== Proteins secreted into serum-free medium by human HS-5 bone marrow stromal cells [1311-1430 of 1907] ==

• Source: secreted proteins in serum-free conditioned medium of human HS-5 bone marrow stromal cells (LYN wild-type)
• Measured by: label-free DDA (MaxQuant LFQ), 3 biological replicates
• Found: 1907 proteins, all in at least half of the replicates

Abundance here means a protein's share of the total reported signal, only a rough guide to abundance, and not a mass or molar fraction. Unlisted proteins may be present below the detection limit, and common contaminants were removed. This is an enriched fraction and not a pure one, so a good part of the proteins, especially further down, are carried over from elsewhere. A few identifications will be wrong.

• BMP2 (Bone morphogenetic protein 2)	36 ppm
• RPS19 (Small ribosomal subunit protein eS19)	36 ppm
• DNAJA1 (DnaJ homolog subfamily A member 1)	36 ppm
• RPS2 (Small ribosomal subunit protein uS5)	36 ppm
• PROCR (Endothelial protein C receptor)	36 ppm
• DCTPP1 (dCTP pyrophosphatase 1)	36 ppm
• CIAPIN1 (Anamorsin)	36 ppm
• ALDH16A1 (Aldehyde dehydrogenase family 16 member A1)	36 ppm
• ENAH (Protein enabled homolog)	36 ppm
• NOLC1 (Nucleolar and coiled-body phosphoprotein 1)	36 ppm
• STAU1 (Double-stranded RNA-binding protein Staufen homolog 1)	36 ppm
• SRRT (Serrate RNA effector molecule homolog)	36 ppm
• PAIP1 (Polyadenylate-binding protein-interacting protein 1)	36 ppm
• PSMD7 (26S proteasome non-ATPase regulatory subunit 7)	36 ppm
• TMA7 (Translation machinery-associated protein 7)	36 ppm
• PSPC1 (Paraspeckle component 1)	36 ppm
• EPHA2 (Ephrin type-A receptor 2)	36 ppm
• IGFBP5 (Insulin-like growth factor-binding protein 5)	35 ppm
• CACHD1 (VWFA and cache domain-containing protein 1)	35 ppm
• TGFB2 (Transforming growth factor beta-2 proprotein)	35 ppm
• RMDN1 (Regulator of microtubule dynamics protein 1)	35 ppm
• COX6B1 (Cytochrome c oxidase subunit 6B1)	35 ppm
• GLB1 (Beta-galactosidase)	35 ppm
• SUCLG2 (Succinate--CoA ligase [GDP-forming] subunit beta, mitochondrial)	35 ppm
• CEP170 (Centrosomal protein of 170 kDa)	35 ppm
• DIABLO (Diablo IAP-binding mitochondrial protein)	35 ppm
• BPNT2 (Golgi-resident adenosine 3',5'-bisphosphate 3'-phosphatase)	35 ppm
• CA12 (Carbonic anhydrase 12)	35 ppm
• UBQLN1 (Ubiquilin-1)	35 ppm
• CNPY2 (Protein canopy homolog 2)	35 ppm
• PSMC1 (26S proteasome regulatory subunit 4)	35 ppm
• CPNE1 (Copine-1)	35 ppm
• LAP3 (Cytosol aminopeptidase)	34 ppm
• CPOX (Oxygen-dependent coproporphyrinogen-III oxidase, mitochondrial)	34 ppm
• MANBA (Beta-mannosidase)	34 ppm
• CLMP (CXADR-like membrane protein)	34 ppm
• OSBP (Oxysterol-binding protein 1)	34 ppm
• ICAM5 (Intercellular adhesion molecule 5)	34 ppm
• HABP2 (Factor VII-activating protease)	33 ppm
• PACSIN2 (Protein kinase C and casein kinase substrate in neurons protein 2)	33 ppm
• CSNK2B (Casein kinase II subunit beta)	33 ppm
• SEC24D (Protein transport protein Sec24D)	33 ppm
• UBE2Z (Ubiquitin-conjugating enzyme E2 Z)	33 ppm
• SBDS (Ribosome maturation protein SBDS)	33 ppm
• ABCF1 (ATP-binding cassette sub-family F member 1)	33 ppm
• TNFRSF8 (Tumor necrosis factor receptor superfamily member 8)	33 ppm
• ATXN2L (Ataxin-2-like protein)	33 ppm
• RPL35 (Large ribosomal subunit protein uL29)	33 ppm
• TIMM13 (Mitochondrial import inner membrane translocase subunit Tim13)	33 ppm
• HGS (Hepatocyte growth factor-regulated tyrosine kinase substrate)	33 ppm
• PLBD2 (Putative phospholipase B-like 2)	32 ppm
• NUDT2 (Bis(5'-nucleosyl)-tetraphosphatase [asymmetrical])	32 ppm
• UBA3 (NEDD8-activating enzyme E1 catalytic subunit)	32 ppm
• ZRANB2 (Zinc finger Ran-binding domain-containing protein 2)	32 ppm
• ERP29 (Endoplasmic reticulum resident protein 29)	32 ppm
• TIGAR (Fructose-2,6-bisphosphatase TIGAR)	32 ppm
• CASP3 (Caspase-3)	32 ppm
• ECPAS (Proteasome adapter and scaffold protein ECM29)	32 ppm
• CAPZA2 (F-actin-capping protein subunit alpha-2)	32 ppm
• GMPR2 (GMP reductase 2)	32 ppm
• RAB6A (Ras-related protein Rab-6A)	32 ppm
• MCM3 (DNA replication licensing factor MCM3)	32 ppm
• LARP1 (La-related protein 1)	32 ppm
• SERF2 (Small EDRK-rich factor 2)	32 ppm
• FAF1 (FAS-associated factor 1)	32 ppm
• ANG (Angiogenin)	32 ppm
• GLRX (Glutaredoxin-1)	32 ppm
• DR1 (Protein Dr1)	31 ppm
• SNRPC (U1 small nuclear ribonucleoprotein C)	31 ppm
• BRD4 (Bromodomain-containing protein 4)	31 ppm
• RAI14 (Ankycorbin)	31 ppm
• AP1B1 (AP-1 complex subunit beta-1)	31 ppm
• RPL32 (Large ribosomal subunit protein eL32)	31 ppm
• ATG3 (Ubiquitin-like-conjugating enzyme ATG3)	31 ppm
• PPAT (Amidophosphoribosyltransferase)	31 ppm
• PRPF4 (U4/U6 small nuclear ribonucleoprotein Prp4)	31 ppm
• PABPN1 (Polyadenylate-binding protein 2)	31 ppm
• PPCS (Phosphopantothenate--cysteine ligase)	31 ppm
• RPA2 (Replication protein A 32 kDa subunit)	31 ppm
• POLE3 (DNA polymerase epsilon subunit 3)	31 ppm
• CIAO1 (Probable cytosolic iron-sulfur protein assembly protein CIAO1)	31 ppm
• NHLRC2 (NHL repeat-containing protein 2)	31 ppm
• PPIH (Peptidyl-prolyl cis-trans isomerase H)	31 ppm
• LZTFL1 (Leucine zipper transcription factor-like protein 1)	31 ppm
• RPA1 (Replication protein A 70 kDa DNA-binding subunit)	30 ppm
• PTPN12 (Tyrosine-protein phosphatase non-receptor type 12)	30 ppm
• SEPTIN10 (Septin-10)	30 ppm
• ME2 (NAD-dependent malic enzyme, mitochondrial)	30 ppm
• FGF2 (Fibroblast growth factor 2)	30 ppm
• DYNLL2 (Dynein light chain 2, cytoplasmic)	30 ppm
• ACOT1 (Acyl-coenzyme A thioesterase 1)	30 ppm
• RPS25 (Small ribosomal subunit protein eS25)	30 ppm
• TPX2 (Targeting protein for Xklp2)	30 ppm
• PPP3CA/PPP3CB (Protein phosphatase 3 catalytic subunit alpha)	30 ppm
• CWC15 (Spliceosome-associated protein CWC15 homolog)	30 ppm
• CIRBP (Cold-inducible RNA-binding protein)	29 ppm
• L1CAM (Neural cell adhesion molecule L1)	29 ppm
• DTYMK (Thymidylate kinase)	29 ppm
• MAVS (Mitochondrial antiviral-signaling protein)	29 ppm
• MCM5 (DNA replication licensing factor MCM5)	29 ppm
• NAA25 (N-alpha-acetyltransferase 25, NatB auxiliary subunit)	29 ppm
• HGFAC (Hepatocyte growth factor activator serine protease)	29 ppm
• DPY30 (Protein dpy-30 homolog)	29 ppm
• ATP5F1B (ATP synthase F(1) complex subunit beta, mitochondrial)	29 ppm
• LNPEP (Leucyl-cystinyl aminopeptidase)	28 ppm
• CUL3 (Cullin-3)	28 ppm
• ATP1B3 (Sodium/potassium-transporting ATPase subunit beta-3)	28 ppm
• NTNG1 (Netrin-G1)	28 ppm
• COL4A1 (Collagen alpha-1(IV) chain)	28 ppm
• KIFBP (KIF-binding protein)	28 ppm
• SEPTIN8 (Septin-8)	28 ppm
• TUBB6 (Tubulin beta-6 chain)	28 ppm
• PGP (Glycerol-3-phosphate phosphatase)	28 ppm
• CLSTN3 (Calsyntenin-3)	28 ppm
• IST1 (IST1 homolog)	28 ppm
• AP3B1 (AP-3 complex subunit beta-1)	28 ppm
• OGFOD1 (Prolyl 3-hydroxylase OGFOD1)	28 ppm
• YTHDF3 (YTH domain-containing family protein 3)	28 ppm
• PAPSS2 (Bifunctional 3'-phosphoadenosine 5'-phosphosulfate synthase 2)	28 ppm
• METAP2 (Methionine aminopeptidase 2)	28 ppm